Gallus gallus SYF2 (Pre-mRNA-splicing factor SYF2)

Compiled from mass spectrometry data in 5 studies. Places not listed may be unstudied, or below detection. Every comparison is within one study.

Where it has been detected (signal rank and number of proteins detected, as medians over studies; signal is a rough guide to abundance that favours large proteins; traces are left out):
DT40 cells; no. 3000 of 6100 (1 study)
bursa of Fabricius (Gallus gallus with Reticuloendotheliosis virus); no. 2900 of 5600 (1 study)
chondrogenic micromass culture; no. 3800 of 5900 (1 study)

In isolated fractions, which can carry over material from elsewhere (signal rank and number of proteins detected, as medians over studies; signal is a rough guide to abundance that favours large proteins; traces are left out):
DT40 cells, chromatin; no. 1700 of 5700 (1 study)

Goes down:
day 15 vs day 1 of chondrogenic culture — chondrogenic micromass cultures from chicken embryonic limb bud chondroprogenitor cells — 1.9x (n=3)
day 6 vs day 1 of chondrogenic culture — chondrogenic micromass cultures from chicken embryonic limb bud chondroprogenitor cells — quantified only in Day 1 (n=3)

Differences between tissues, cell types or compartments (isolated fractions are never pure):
migrasomes (collagen) vs cell body — Gallus gallus embryo cells — 2.4x lower (n=3)
migrasomes (trypsin) vs cell body — Gallus gallus embryo cells — 2.3x lower (n=2)